## Eif1 (Eukaryotic translation initiation factor 1), Rattus norvegicus

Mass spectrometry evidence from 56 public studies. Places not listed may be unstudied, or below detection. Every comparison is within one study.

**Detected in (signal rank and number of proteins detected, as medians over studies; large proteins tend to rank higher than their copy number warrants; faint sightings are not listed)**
  heart primordium  #710 of 7200 (1 study)
  testis  #560 of 4400 (2 studies, 450 to 660)
  primitive heart tube  #870 of 7100 (1 study)
  cardiac fibroblasts  #580 of 2800 (1 study)
  cardiomyocytes  #760 of 4000 (3 studies, 520 to 3200)
  primary hepatocytes  #560 of 2200 (1 study)
  RCS cells  #700 of 3400 (1 study)
  astrocytes  #810 of 3700 (1 study)
  ovary  #660 of 2400 (1 study)
  bone marrow mesenchymal stromal cells  #1200 of 7300 (1 study)
  cortical neurons  #1000 of 4700 (1 study)
  plantaris muscle  #510 of 1100 (1 study)
  kidney  #1100 of 5100 (3 studies, 810 to 5400)
  skeletal muscle  #940 of 3400 (1 study)
  bronchoalveolar lavage fluid  #570 of 1100 (1 study)
  right atrium  #1400 of 5700 (1 study)
  atrial cardiomyocytes  #1200 of 4400 (1 study)
  right ventricle  #1400 of 5300 (1 study)
  left ventricle  #1400 of 5400 (1 study)
  kidney tubules  #1500 of 5900 (1 study)
  left atrium  #1500 of 5600 (1 study)
  cerebellar white matter  #1400 of 4900 (1 study)
  liver  #1300 of 3700 (5 studies, 820 to 3900)
  heart left ventricle  #1200 of 3300 (2 studies, 1200 to 1300)
  INS-1 cells  #1500 of 5000 (1 study)
  cerebellum molecular layer  #1600 of 5100 (1 study)
  neurointermediate lobe of pituitary  #2000 of 7400 (2 studies, 1300 to 2700)
  PC12 cells  #1500 of 3900 (1 study)
  heart  #1600 of 4400 (7 studies, 960 to 3700)
  INS-1E cells  #2000 of 6300 (2 studies, 970 to 3000)
  brain  #1400 of 3300 (3 studies, 910 to 2200)
  cultured neuronal cells  #2000 of 6300 (1 study)
  hippocampus  #1700 of 4400 (6 studies, 840 to 3300)
  spinal dorsal horn  #1100 of 1700 (1 study)
  submandibular gland  #2000 of 4700 (1 study)
  glomerulus  #2300 of 6200 (1 study)
  visual cortex  #1300 of 1900 (1 study)
  cerebral cortex  #1900 of 3900 (1 study)
  nucleus accumbens  #2300 of 5900 (2 studies, 1800 to 2800)
  lung  #2800 of 7600 (2 studies, 910 to 4700)
  neocortex  #2100 of 3300 (1 study)
  medial prefrontal cortex  #2700 of 4500 (1 study)
  NR8383 cells  #3700 of 6000 (1 study)

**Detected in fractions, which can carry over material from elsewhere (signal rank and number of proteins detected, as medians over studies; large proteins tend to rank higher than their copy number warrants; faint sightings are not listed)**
  INS-1E cells, cytoplasm  #1900 of 6800 (1 study)

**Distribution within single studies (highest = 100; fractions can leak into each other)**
  testis 100, kidney 58, liver 53, brain 47
  fractions of INS-1E cells: cytoplasm 100, whole 58, membranes 12, nucleus 3

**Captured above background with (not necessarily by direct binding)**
  anti-AKAP2 immunoprecipitations from primary rat cardiac fibroblasts; AKAP2 immunoprecipitation vs control IgG: quantified only in AKAP2 IP (n=3)

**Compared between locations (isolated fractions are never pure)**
  Rattus norvegicus INS-1E cells; membrane fraction vs total lysate: 6x lower (n=3)
  Rattus norvegicus INS-1E cells; nucleus vs total lysate: 18x lower (n=3)
  Rattus norvegicus; testis vs kidney: 1.7x higher (n=4)
  Rattus norvegicus; testis vs liver: 1.8x higher (n=3)

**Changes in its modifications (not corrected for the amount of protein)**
  S2 phosphorylation (B0K008): differentiated rat L6 myotubes; aripiprazole vs untreated: quantified only in aripiprazole (n=4)